Title: Uncharacterized protein (COX4I1) in Cavia porcellus

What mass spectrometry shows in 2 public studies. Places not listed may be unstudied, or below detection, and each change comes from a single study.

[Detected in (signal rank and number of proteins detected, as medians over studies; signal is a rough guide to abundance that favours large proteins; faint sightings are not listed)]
  retina | #550 of 6600 (1 study)
  cochlea | #270 of 1300 (1 study)
  sclera | #980 of 6100 (1 study)
  choroid | #1300 of 6700 (1 study)